Serum amyloid P-component (APCS), Homo sapiens (entries 1 to 180 of 361)

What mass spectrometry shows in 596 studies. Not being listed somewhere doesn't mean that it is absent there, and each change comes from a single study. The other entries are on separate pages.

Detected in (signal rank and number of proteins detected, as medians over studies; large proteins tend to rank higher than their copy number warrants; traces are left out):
arterial media; rank 3 of 670 (1 study)
thoracic aorta; rank 45 of 6800 (1 study)
aortic valve; rank 35 of 3800 (1 study)
temporal artery; rank 45 of 4200 (1 study)
melanoma tumor; rank 39 of 2700 (1 study)
right atrial appendage; rank 49 of 3900 (1 study)
occipital artery; rank 51 of 4200 (1 study)
ovary; rank 38 of 2300 (1 study)
lung adenocarcinoma; rank 68 of 4800 (2 studies, 27 to 110)
articular chondrocytes; rank 88 of 7200 (1 study)
mural thrombus; rank 44 of 1700 (1 study)
olfactory mucosa; rank 66 of 3300 (1 study)
infrarenal aorta; rank 59 of 2300 (1 study)
mature scar; rank 47 of 1400 (1 study)
gastric tumor stroma; rank 50 of 1500 (1 study)
intracranial artery; rank 28 of 420 (1 study)
abdominal aorta; rank 36 of 600 (1 study)
femoral artery; rank 90 of 3600 (1 study)
myocardium; rank 84 of 2800 (1 study)
carotid artery; rank 56 of 1200 (2 studies, 11 to 100)
heart; rank 87 of 2800 (5 studies, 2 to 730)
lung tumor; rank 120 of 4700 (5 studies, 42 to 930)
dermis; rank 76 of 1800 (2 studies, 16 to 140)
intervertebral disc; rank 52 of 750 (2 studies, 49 to 54)
pancreatic stroma; rank 86 of 2000 (1 study)
lens capsule; rank 50 of 680 (2 studies, 31 to 70)
peritoneum; rank 36 of 320 (1 study)
bile; rank 90 of 2000 (2 studies, 82 to 99)
skin; rank 110 of 2400 (14 studies, middle half 53 to 200)
surgical drain fluid; rank 89 of 1700 (1 study)
anterior lens capsule; rank 160 of 5500 (1 study)
carotid atherosclerotic plaque; rank 130 of 3000 (2 studies, 24 to 230)
articular cartilage superficial zone; rank 26 of 120 (1 study)
gastric tumor tissue immune cells; rank 97 of 1600 (1 study)
melanoma; rank 200 of 6100 (2 studies, 49 to 340)
cartilage chondrocytes; rank 140 of 3100 (1 study)
fibroblastic foci; rank 120 of 2000 (2 studies, 77 to 170)
trigeminal ganglion; rank 130 of 2300 (1 study)
thyroid gland; rank 180 of 4000 (3 studies, 160 to 200)
drain fluid; rank 110 of 1500 (1 study)
alveoli; rank 110 of 1400 (1 study)
intervertebral disc (Homo sapiens with Mycobacterium tuberculosis); rank 110 of 1400 (1 study)
lung alveoli; rank 120 of 1700 (1 study)
mitral valve; rank 130 of 1900 (2 studies, 57 to 210)
sperm; rank 150 of 2400 (8 studies, middle half 71 to 220)
palmar fascia; rank 42 of 160 (1 study)
articular cartilage; rank 83 of 630 (3 studies, 47 to 180)
feces; rank 82 of 610 (1 study)
left atrial appendage; rank 160 of 2200 (1 study)
pancreatic tumor stroma; rank 150 of 1900 (1 study)
anus; rank 180 of 2600 (1 study)
infected red blood cells (Plasmodium falciparum with Homo sapiens); rank 150 of 1900 (1 study)
left ventricle myocardium; rank 180 of 2700 (3 studies, 59 to 540)
head and neck squamous cell carcinoma tumor; rank 350 of 9200 (1 study)
blood serum; rank 65 of 310 (34 studies, middle half 55 to 81)
lung; rank 210 of 3100 (11 studies, middle half 130 to 310)
liver spheroids; rank 230 of 3700 (2 studies, 180 to 280)
adrenal gland; rank 300 of 6300 (3 studies, 160 to 440)
blood plasma; rank 72 of 340 (68 studies, middle half 61 to 100)
epithelium overlying fibroblastic foci; rank 210 of 2500 (1 study)
skull; rank 270 of 4200 (2 studies, 44 to 490)
dental calculus (microbial community with Homo sapiens); rank 40 of 90 (2 studies, 31 to 48)
follicular fluid; rank 100 of 590 (2 studies)
sonicate fluid; rank 190 of 1900 (2 studies, 140 to 240)
skin dermal-epidermal junction; rank 130 of 920 (1 study)
left atrium; rank 320 of 5300 (1 study)
blood; rank 140 of 950 (3 studies, 130 to 1600)
seroma fluid; rank 64 of 210 (1 study)
kidney stone; rank 90 of 400 (1 study)
rectal cancer; rank 280 of 4000 (1 study)
spleen; rank 260 of 3200 (1 study)
gingival crevicular fluid (Homo sapiens with microbial community); rank 230 of 2500 (1 study)
blood plasma (Homo sapiens with Severe acute respiratory syndrome coronavirus 2); rank 80 of 290 (1 study)
vertebral bone marrow; rank 130 of 760 (1 study)
metastatic pancreatic ductal adenocarcinoma tumor; rank 400 of 7000 (1 study)
meninges; rank 250 of 2800 (2 studies, 9 to 500)
lymph node perfusate; rank 190 of 1500 (1 study)
glomerulus; rank 200 of 1600 (6 studies, 140 to 470)
visceral adipose tissue; rank 240 of 2400 (2 studies, 200 to 290)
liver metastasis; rank 460 of 7000 (1 study)
testis; rank 350 of 3900 (2 studies, 200 to 500)
pancreatic tumor; rank 400 of 5100 (4 studies, 180 to 630)
glomeruli; rank 160 of 790 (5 studies, 82 to 460)
left ventricle; rank 400 of 5000 (5 studies, 340 to 1900)
small airway; rank 300 of 2600 (1 study)
wound fluid; rank 160 of 750 (1 study)
muscle-tendon tissue; rank 330 of 3000 (1 study)
thrombus; rank 260 of 1800 (2 studies, 250 to 260)
articular cartilage middle zone; rank 64 of 110 (1 study)
lung airway cells; rank 240 of 1500 (1 study)
colon submucosa/wall; rank 340 of 3000 (1 study)
outer annulus fibrosus; rank 240 of 1500 (1 study)
sural nerve; rank 190 of 920 (1 study)
lung fibroblasts on scaffold; rank 120 of 390 (1 study)
cartilage; rank 160 of 620 (1 study)
synovial fluid; rank 100 of 250 (2 studies, 84 to 120)
exhaled breath condensate (Homo sapiens with Mycobacterium tuberculosis); rank 100 of 240 (1 study)
interventricular septum; rank 490 of 5400 (1 study)
seminal plasma; rank 190 of 780 (1 study)
semen; rank 250 of 1300 (2 studies, 210 to 290)
synovial membrane; rank 590 of 7000 (1 study)
exhaled breath condensate; rank 120 of 270 (1 study)
uterine fluid; rank 360 of 2400 (1 study)
inner limiting membrane; rank 190 of 670 (1 study)
uterosacral ligament; rank 220 of 870 (1 study)
urinary bladder; rank 420 of 3100 (2 studies, 89 to 750)
bile duct; rank 400 of 2800 (2 studies, 82 to 720)
right atrium; rank 560 of 5200 (2 studies, 280 to 830)
colon; rank 510 of 4300 (9 studies, middle half 300 to 1300)
hepatocyte spheroids; rank 440 of 3200 (3 studies, 180 to 620)
feces (microbial community with Homo sapiens); rank 310 of 1600 (1 study)
platelet-rich fibrin; rank 110 of 180 (1 study)
epiretinal membrane; rank 270 of 1200 (1 study)
prostate; rank 410 of 2500 (3 studies, 100 to 940)
tumor interstitial fluid; rank 400 of 2200 (1 study)
primary hepatocytes; rank 590 of 4900 (3 studies, 580 to 1100)
coronary artery; rank 250 of 880 (1 study)
stool; rank 160 of 370 (1 study)
liver; rank 590 of 4700 (21 studies, middle half 390 to 1000)
oral squamous cell carcinoma; rank 580 of 4600 (1 study)
nucleus pulposus; rank 250 of 830 (1 study)
pancreatic neuroendocrine neoplasm; rank 720 of 7000 (1 study)
subcutaneous adipose tissue; rank 540 of 3900 (3 studies, 300 to 1100)
craniopharyngioma; rank 530 of 3600 (1 study)
kidney; rank 440 of 2500 (9 studies, middle half 270 to 610)
nasal secretions; rank 340 of 1400 (1 study)
breast; rank 470 of 2600 (5 studies, 93 to 480)
alveolar type 2 epithelial cells; rank 480 of 2600 (1 study)
vertebra; rank 730 of 5700 (1 study)
exocrine pancreas parenchyma; rank 480 of 2500 (1 study)
breast tumor; rank 550 of 3100 (8 studies, middle half 220 to 1100)
honeycomb cyst airway; rank 600 of 3500 (1 study)
ECRF24 cells; rank 600 of 3300 (1 study)
urine; rank 470 of 2000 (7 studies, 260 to 800)
aqueous humor; rank 310 of 780 (5 studies, 200 to 490)
ovarian carcinoma; rank 740 of 4400 (1 study)
pancreatic tumor epithelium; rank 650 of 3200 (1 study)
kidney perfusate; rank 210 of 310 (1 study)
bronchoalveolar lavage fluid; rank 510 of 1800 (5 studies, 170 to 2100)
pelvis; rank 880 of 5400 (1 study)
ovarian tumor; rank 1000 of 7300 (3 studies, 1000 to 1100)
iPSC-derived cardioids; rank 840 of 4600 (1 study)
seminal vesicle; rank 540 of 1800 (1 study)
right ventricle myocardium; rank 650 of 2600 (1 study)
vitreous humor; rank 310 of 600 (2 studies, 280 to 340)
thyroid; rank 570 of 1900 (3 studies, 210 to 690)
heart left ventricle; rank 720 of 3100 (5 studies, 310 to 1300)
jejunal mucosa; rank 1000 of 6400 (1 study)
cerebrospinal fluid; rank 410 of 960 (18 studies, middle half 290 to 500)
appendix; rank 600 of 2000 (1 study)
tear fluid; rank 740 of 3000 (5 studies, 610 to 1000)
lymph node; rank 630 of 2000 (1 study)
kidney tubules; rank 1000 of 5000 (1 study)
breast lobules; rank 430 of 900 (1 study)
sputum; rank 460 of 960 (3 studies, 190 to 700)
stratum corneum; rank 900 of 3500 (1 study)
saliva; rank 440 of 790 (3 studies, 330 to 680)
bronchoalveolar lavage fluid (Homo sapiens with Severe acute respiratory syndrome coronavirus 2); rank 420 of 720 (1 study)
embryo; rank 590 of 1200 (1 study)
colorectal tumor; rank 1100 of 4000 (5 studies, 690 to 1900)
skull bone marrow; rank 1100 of 4300 (1 study)
gingival crevicular fluid; rank 530 of 880 (1 study)
glioblastoma; rank 850 of 2300 (3 studies, 620 to 960)
mammary gland; rank 560 of 950 (1 study)
nasal mucosa; rank 1200 of 4000 (1 study)
intestine; rank 900 of 2400 (2 studies, 380 to 1400)
hepatocytes; rank 1100 of 3500 (7 studies, 620 to 1300)
tumor; rank 1500 of 6200 (1 study)
ocular surface; rank 760 of 1600 (1 study)
paraganglioma; rank 1100 of 3500 (1 study)
meningioma; rank 960 of 2100 (1 study)
dermal interstitial fluid; rank 740 of 1300 (1 study)
skeletal muscle fibers; rank 1000 of 2400 (3 studies, 640 to 1600)
gastric tumor tissue; rank 820 of 1500 (1 study)
red blood cells; rank 640 of 930 (1 study)
tonsil; rank 1300 of 3600 (2 studies, 790 to 1800)
esophagus; rank 1600 of 5800 (3 studies, 860 to 2400)
amniotic fluid; rank 890 of 1700 (2 studies, 620 to 1200)
vertebra bone marrow; rank 1600 of 5400 (1 study)
colon mucosa; rank 1300 of 3700 (4 studies, 750 to 1800)